COTL1 (Coactosin-like protein) in Homo sapiens (entries 1 to 257 of 1287)

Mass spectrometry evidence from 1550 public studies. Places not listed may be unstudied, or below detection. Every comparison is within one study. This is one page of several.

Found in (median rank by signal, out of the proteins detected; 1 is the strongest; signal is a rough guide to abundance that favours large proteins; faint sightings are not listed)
- intermediate monocytes; rank 17 of 4100 (1 study)
- monocyte-derived mature dendritic cells (Homo sapiens with Human alphaherpesvirus 2); rank 28 of 3900 (1 study)
- monocyte-derived mature dendritic cells (Homo sapiens with Human alphaherpesvirus 1); rank 33 of 3900 (1 study)
- monocyte-derived mature dendritic cells; rank 33 of 3900 (1 study)
- mature monocyte-derived dendritic cells (Homo sapiens with human herpesvirus 2); rank 33 of 3800 (1 study)
- epithelial cells; rank 31 of 2900 (1 study)
- mature monocyte-derived dendritic cells (Homo sapiens with human herpesvirus 1); rank 36 of 3800 (1 study)
- microglia; rank 51 of 7200 (1 study)
- mature monocyte-derived dendritic cells; rank 40 of 3800 (1 study)
- CD8+ T cell clones; rank 35 of 2800 (1 study)
- neural progenitor cells; rank 59 of 5700 (5 studies, 36 to 850)
- CD8+ CAR-T cells; rank 71 of 6400 (1 study)
- skin-derived mast cells; rank 57 of 4100 (1 study)
- anterior lens capsule; rank 72 of 5500 (1 study)
- CD4+ CAR-T cells; rank 83 of 5100 (1 study)
- memory T cells; rank 88 of 5500 (1 study)
- iPSC-derived dopaminergic neurons; rank 110 of 8800 (1 study)
- SCaBER cells; rank 89 of 5400 (1 study)
- monocyte-derived dendritic cells; rank 56 of 2100 (1 study)
- iPSC-derived microglia; rank 92 of 4800 (4 studies, 27 to 110)
- CD4+CCR6+ T cells; rank 100 of 5000 (1 study)
- conventional CD4+ T cells; rank 79 of 3000 (1 study)
- WM239A cells; rank 130 of 7200 (1 study)
- limbal epithelial stem cells; rank 97 of 4100 (1 study)
- regulatory T cells; rank 87 of 3100 (1 study)
- SiHa cells (Homo sapiens with Human papillomavirus type 16); rank 99 of 3900 (1 study)
- CD3+ T cells; rank 89 of 3100 (1 study)
- iPSC-derived astrocytes (Homo sapiens with JC polyomavirus); rank 140 of 7600 (1 study)
- umbilical cord blood; rank 78 of 2200 (1 study)
- lens; rank 54 of 880 (2 studies, 31 to 77)
- SET-2 cells; rank 140 of 5900 (1 study)
- LGG275 astrocytoma cells; rank 140 of 5300 (1 study)
- induced neurons; rank 140 of 5900 (5 studies, 91 to 350)
- monocytes; rank 110 of 2900 (4 studies, 50 to 170)
- OECM-1 cells; rank 160 of 6700 (1 study)
- naive T cells; rank 140 of 5400 (1 study)
- Hs68 cells; rank 67 of 1200 (1 study)
- BLM cells; rank 180 of 7700 (1 study)
- EBC-1 cells; rank 140 of 5000 (2 studies, 78 to 210)
- KGN cells; rank 130 of 4100 (3 studies, 130 to 450)
- NCI-H2030 cells; rank 150 of 5600 (2 studies, 110 to 200)
- brainstem; rank 130 of 4000 (1 study)
- chronic lymphocytic leukemia cells; rank 130 of 3800 (3 studies, 88 to 210)
- circulating osteoprogenitor cells; rank 120 of 2900 (1 study)
- leukemic stem/progenitor cells; rank 190 of 7800 (1 study)
- monocytes (Homo sapiens with Zika virus); rank 120 of 2800 (1 study)
- blood platelets; rank 100 of 1900 (3 studies, 87 to 260)
- neutrophils; rank 130 of 3100 (4 studies, 110 to 240)
- intrahepatic cholangiocarcinoma cell lines; rank 120 of 2700 (1 study)
- induced regulatory T cells; rank 140 of 3500 (1 study)
- Capan-2 cells; rank 120 of 2400 (3 studies, 65 to 120)
- white blood cells; rank 110 of 2100 (2 studies)
- SKM-1 cells; rank 180 of 6000 (1 study)
- NCI-H660 cells; rank 230 of 9500 (1 study)
- peripheral blood mononuclear cells; rank 190 of 5900 (5 studies, 46 to 620)
- NCI-H1975 cells; rank 180 of 5500 (2 studies, 99 to 260)
- BT-20 cells; rank 190 of 6000 (2 studies, 170 to 210)
- MD55A3 cells; rank 220 of 7700 (1 study)
- iPSC-derived neural cells; rank 230 of 8300 (1 study)
- H1975 cells; rank 140 of 3000 (1 study)
- PANC-1 and stellate cell co-culture; rank 120 of 2200 (1 study)
- differentiated neural progenitor cells; rank 200 of 5900 (1 study)
- cytotrophoblast progenitor cells; rank 140 of 2900 (1 study)
- CD8+ T cells; rank 130 of 2400 (4 studies, 100 to 180)
- iPSC-derived midbrain dopaminergic neurons; rank 220 of 6800 (2 studies, 120 to 320)
- iPSC-derived macrophages; rank 180 of 4500 (4 studies, 110 to 220)
- bone marrow mesenchymal stem cells; rank 170 of 4000 (3 studies, 140 to 780)
- A431 cells; rank 210 of 6200 (4 studies, 180 to 690)
- MRC-5 cells (Homo sapiens with Simian adenovirus Y25 with Severe acute respiratory syndrome coronavirus 2); rank 210 of 5900 (1 study)
- SNU-423 cells; rank 220 of 6600 (1 study)
- thymus; rank 160 of 3100 (1 study)
- bone marrow; rank 180 of 3800 (2 studies, 160 to 190)
- monocyte-derived macrophages; rank 170 of 3400 (11 studies, middle half 110 to 270)
- CFPAC-1 cells; rank 140 of 2200 (2 studies, 100 to 170)
- SK-MEL-147 cells; rank 260 of 8000 (1 study)
- pancreatic stroma; rank 130 of 2000 (1 study)
- SU-DIPGXIII cells; rank 150 of 2600 (1 study)
- ACHN cells; rank 180 of 3400 (1 study)
- activated CD4+ T cells; rank 180 of 3400 (1 study)
- WI-38 cells; rank 160 of 2500 (1 study)
- luminal progenitor cells; rank 240 of 5800 (1 study)
- SGBS preadipocytes; rank 160 of 2600 (1 study)
- Panc-1 cells; rank 230 of 5600 (8 studies, middle half 160 to 280)
- neural stem cells; rank 290 of 8400 (2 studies, 170 to 410)
- SUIT-2 cells; rank 150 of 2300 (2 studies, 110 to 190)
- T cells; rank 190 of 3700 (7 studies, 17 to 390)
- mobilized peripheral blood CD34+ cells; rank 290 of 8300 (1 study)
- vertebra; rank 240 of 5700 (1 study)
- HPAF-II cells; rank 170 of 2700 (3 studies, 130 to 220)
- blood neutrophils; rank 190 of 3500 (10 studies, middle half 150 to 260)
- rectal cancer; rank 210 of 4000 (1 study)
- LPS141 cells; rank 270 of 6600 (1 study)
- CD4+ T cells; rank 240 of 5200 (4 studies, 120 to 1700)
- MUTZ-3 cells; rank 220 of 4200 (1 study)
- dental pulp stem cells; rank 220 of 4400 (1 study)
- gastric tumor tissue immune cells; rank 140 of 1600 (1 study)
- THP-1 macrophages; rank 200 of 3200 (11 studies, middle half 96 to 250)
- HFFF2 cells; rank 290 of 6700 (1 study)
- mesenchymal stem cells; rank 280 of 6300 (3 studies, 160 to 380)
- platelets; rank 200 of 3100 (7 studies, 100 to 430)
- MRC-5 cells; rank 210 of 3500 (3 studies, 200 to 280)
- H1792 cells; rank 190 of 2900 (1 study)
- naive B cells; rank 210 of 3300 (2 studies, 200 to 210)
- 143B cells; rank 250 of 4500 (1 study)
- pancreatic β-like cell spheroids; rank 180 of 2400 (1 study)
- ARPE-19 cells; rank 300 of 6600 (2 studies, 180 to 420)
- low-grade serous ovarian carcinoma cell lines; rank 270 of 5500 (1 study)
- OCI-AML2 cells; rank 270 of 5200 (2 studies, 180 to 360)
- liver endothelial cells; rank 350 of 8400 (1 study)
- RCC4 cells; rank 300 of 6300 (1 study)
- dermal lymphatic endothelial cells; rank 260 of 4600 (1 study)
- mesangial cells; rank 310 of 6800 (1 study)
- HUVEC-CS cells; rank 290 of 5900 (1 study)
- BJ-5ta cells; rank 310 of 6400 (1 study)
- EGI-1 cells; rank 300 of 5800 (1 study)
- PL45 cells; rank 200 of 2500 (1 study)
- osteosarcoma cells; rank 330 of 7100 (1 study)
- IMR-90 cells; rank 340 of 7500 (1 study)
- iPSC-derived myoblasts; rank 300 of 5700 (1 study)
- pheochromocytoma cells; rank 240 of 3600 (1 study)
- ES-2 cells; rank 280 of 4800 (1 study)
- podocytes; rank 210 of 2700 (2 studies, 100 to 310)
- SKOV3-IP1 cells; rank 320 of 6300 (1 study)
- endothelial colony forming cells; rank 370 of 8300 (1 study)
- jejunal enterocytes; rank 320 of 6200 (1 study)
- HEL92.1.7 cells; rank 310 of 5800 (1 study)
- HMEC-1 cells; rank 240 of 3300 (1 study)
- astrocytes; rank 260 of 4000 (3 studies, 220 to 690)
- A549-ACE2 cells (Homo sapiens with Severe acute respiratory syndrome-related coronavirus); rank 310 of 5700 (1 study)
- kidney tubular epithelial cells; rank 400 of 9200 (1 study)
- Merkel cell carcinoma xenograft tumor (Homo sapiens with Mus musculus); rank 430 of 11000 (1 study)
- iPSC-derived endothelial cells; rank 340 of 6700 (1 study)
- SCC61 cells; rank 240 of 3300 (1 study)
- PLB-985 cells; rank 320 of 5900 (1 study)
- myoblasts (Homo sapiens with Zika virus); rank 240 of 3300 (1 study)
- iPSC-derived midbrain progenitor cells; rank 350 of 6700 (1 study)
- H1299 cells; rank 370 of 7300 (3 studies)
- placenta barrier model; rank 360 of 7000 (1 study)
- olfactory bulb; rank 240 of 3000 (2 studies, 93 to 390)
- hepatocyte-like cells; rank 250 of 3300 (1 study)
- A375 cells; rank 320 of 5500 (15 studies, middle half 250 to 420)
- hTERT RPE-1 cells; rank 370 of 7100 (3 studies, 290 to 1300)
- HFF-1 cells; rank 300 of 4700 (4 studies, 200 to 940)
- ChiPS4 cells; rank 270 of 3900 (1 study)
- cortical neurons; rank 200 of 2200 (1 study)
- pelvis bone marrow; rank 330 of 5500 (1 study)
- HEL cells; rank 330 of 5500 (1 study)
- HSB-2 cells; rank 260 of 3300 (1 study)
- U1 cells (Homo sapiens with Human immunodeficiency virus 1); rank 360 of 6400 (1 study)
- PC-3 cells; rank 360 of 6400 (9 studies, middle half 180 to 390)
- colon cancer cells; rank 350 of 6100 (1 study)
- melanoma; rank 390 of 7300 (3 studies, 360 to 400)
- Purkinje cells; rank 270 of 3400 (1 study)
- JeKo-1 cells; rank 340 of 5500 (1 study)
- HK-2 cells (Homo sapiens with Severe acute respiratory syndrome coronavirus 2); rank 300 of 4300 (1 study)
- bone marrow mesenchymal progenitor cells; rank 270 of 3500 (1 study)
- renal proximal tubular epithelial cells; rank 400 of 7500 (1 study)
- SW480 cells; rank 370 of 6500 (9 studies, middle half 240 to 520)
- SK-HEP-1 cells; rank 280 of 3600 (1 study)
- A549 cells (Homo sapiens with Influenza A virus); rank 390 of 7100 (4 studies, 330 to 1200)
- olfactory mucosa; rank 270 of 3300 (1 study)
- bone marrow leukemic blasts; rank 220 of 2200 (1 study)
- head and neck squamous cell carcinoma tumor; rank 450 of 9200 (1 study)
- teratoma; rank 280 of 3400 (1 study)
- A549 cells (Homo sapiens with Severe acute respiratory syndrome coronavirus 2); rank 300 of 4100 (4 studies, 240 to 580)
- LN-229 cells; rank 210 of 2000 (2 studies, 190 to 230)
- HPDE cells; rank 240 of 2500 (1 study)
- liver metastasis; rank 400 of 7000 (1 study)
- MIA PaCa-2 cells; rank 340 of 5100 (13 studies, middle half 270 to 600)
- tonsil; rank 290 of 3600 (2 studies, 180 to 400)
- skin mast cells; rank 260 of 2900 (1 study)
- neuroepithelial stem cells; rank 280 of 3200 (1 study)
- renal proximal tubular epithelial cells (Homo sapiens with BK polyomavirus); rank 430 of 7500 (1 study)
- aortic smooth muscle cells; rank 360 of 5300 (1 study)
- ileum; rank 300 of 3500 (1 study)
- HPAC cells; rank 240 of 2400 (3 studies, 140 to 510)
- cardiac endothelial cells; rank 460 of 8400 (1 study)
- dermal fibroblasts; rank 370 of 5300 (10 studies, middle half 210 to 1100)
- nasal secretions; rank 190 of 1400 (1 study)
- T24 cells; rank 280 of 3000 (3 studies, 220 to 320)
- iPSC-derived neural stem cells (Homo sapiens with Zika virus); rank 200 of 1500 (1 study)
- KG-1 cells; rank 400 of 6000 (1 study)
- lung endothelial cells; rank 470 of 8500 (1 study)
- HLE-B3 cells; rank 350 of 4600 (1 study)
- Calu-3 cells (Homo sapiens with Severe acute respiratory syndrome coronavirus 2); rank 440 of 7400 (4 studies, 240 to 590)
- kidney cortex; rank 350 of 4600 (2 studies, 290 to 410)
- kidney endothelial cells; rank 480 of 8500 (1 study)
- iPSC-derived neural stem cells (Homo sapiens with Dengue virus); rank 200 of 1500 (1 study)
- foreskin fibroblasts; rank 280 of 3000 (3 studies, 240 to 580)
- PC-3 and PC-3M cells; rank 270 of 2600 (1 study)
- low-density neutrophils; rank 300 of 3200 (1 study)
- iPSC-derived neurons; rank 430 of 6800 (6 studies, 140 to 1200)
- iPSC-derived neural stem cells; rank 200 of 1500 (1 study)
- JSQ-3 cells; rank 300 of 3300 (1 study)
- DAOY cells; rank 410 of 5900 (2 studies, 380 to 440)
- bronchoalveolar lavage fluid; rank 230 of 1800 (5 studies, 160 to 1000)
- A375R cells; rank 400 of 5600 (1 study)
- THP-1 cells; rank 360 of 4400 (18 studies, middle half 270 to 680)
- A549 cells; rank 430 of 6200 (31 studies, middle half 350 to 600)
- SQ20B cells; rank 310 of 3200 (1 study)
- OKF6/TERT1 cells; rank 350 of 4100 (1 study)
- coronary artery smooth muscle cells; rank 330 of 3600 (2 studies, 320 to 340)
- NCI-H23 cells; rank 410 of 5400 (2 studies, 280 to 530)
- BJ fibroblasts; rank 280 of 2500 (1 study)
- KM12SM cells; rank 460 of 6700 (1 study)
- ECRF24 cells; rank 320 of 3300 (1 study)
- AsPC-1 cells; rank 350 of 4000 (3 studies, 340 to 610)
- HGEK-16 gingival keratinocytes (Homo sapiens with Aggregatibacter aphrophilus); rank 320 of 3300 (1 study)
- Caki-1 cells; rank 260 of 2200 (3 studies, 180 to 570)
- decidua; rank 250 of 1900 (1 study)
- HCC1937 cells; rank 360 of 4100 (1 study)
- tumor pericytes; rank 430 of 5600 (1 study)
- SK-MEL-2 cells; rank 460 of 6600 (1 study)
- ascending colon; rank 270 of 2300 (1 study)
- ME-1 cells; rank 440 of 5800 (1 study)
- DU145 cells; rank 460 of 6200 (2 studies, 170 to 740)
- B cells; rank 310 of 2900 (3 studies, 120 to 470)
- TIG-3 cells; rank 480 of 6700 (1 study)
- A-498 cells; rank 420 of 5300 (2 studies, 190 to 660)
- A549 cells (Homo sapiens with Simian adenovirus Y25 with Severe acute respiratory syndrome coronavirus 2); rank 470 of 6400 (1 study)
- BT40 cells; rank 400 of 4600 (1 study)
- HGEK-16 gingival keratinocytes (Homo sapiens with Aggregatibacter actinomycetemcomitans); rank 340 of 3300 (1 study)
- MV4-11 cells; rank 470 of 6300 (6 studies, 260 to 880)
- U251 cells; rank 430 of 5400 (3 studies, 120 to 500)
- pelvis; rank 440 of 5400 (1 study)
- RPTEC/TERT1 cells; rank 340 of 3300 (2 studies, 260 to 420)
- CD34+ hematopoietic stem/progenitor cells; rank 500 of 7000 (1 study)
- HMC3 cells; rank 540 of 8100 (2 studies, 370 to 700)
- pancreatic cancer cell lines; rank 350 of 3500 (1 study)
- adipose tissue mast cells; rank 330 of 3000 (1 study)
- SNU-387 cells; rank 480 of 6300 (2 studies, 370 to 590)
- neural stem cell spheroids; rank 310 of 2600 (1 study)
- SW1990 cells; rank 510 of 7000 (1 study)
- liver sinusoidal endothelial cells; rank 500 of 6800 (1 study)
- A549 cells (Homo sapiens with Human adenovirus C serotype 5); rank 450 of 5600 (1 study)
- SUM159PT cells; rank 450 of 5600 (5 studies, 160 to 2200)
- spleen; rank 350 of 3200 (1 study)
- adipose-derived stem cells; rank 340 of 3100 (1 study)
- HGEK-16 gingival keratinocytes (Homo sapiens with Aggregatibacter aphrophilus with Aggregatibacter actinomycetemcomitans); rank 350 of 3300 (1 study)
- brain endothelial cells; rank 570 of 8500 (1 study)
- blood outgrowth endothelial cells; rank 560 of 8300 (1 study)
- skeletal muscle organoids; rank 190 of 920 (1 study)
- pancreatic tumor; rank 440 of 5100 (4 studies, 150 to 790)
- AC16 cells (Homo sapiens with Severe acute respiratory syndrome coronavirus 2); rank 410 of 4400 (1 study)
- PNT1A cells; rank 460 of 5300 (1 study)
- H1688 cells; rank 290 of 2200 (1 study)
- tumor interstitial fluid; rank 230 of 1400 (2 studies, 140 to 320)
- kidney; rank 330 of 2700 (10 studies, middle half 220 to 570)
- SEM cells; rank 570 of 8100 (1 study)
- endometrial stromal cells; rank 230 of 1300 (1 study)
- THP-1 cells (Homo sapiens with Mycobacterium marinum); rank 360 of 3100 (1 study)
- astrocytes (Homo sapiens with Severe acute respiratory syndrome coronavirus 2); rank 480 of 5600 (1 study)
- lung; rank 380 of 3400 (9 studies, middle half 280 to 750)
- uterine fluid; rank 320 of 2400 (1 study)
- Calu-3 cells; rank 560 of 7400 (2 studies, 210 to 920)
- 1321N1 cells; rank 680 of 11000 (1 study)
- skin fibroblasts; rank 420 of 4100 (8 studies, middle half 370 to 530)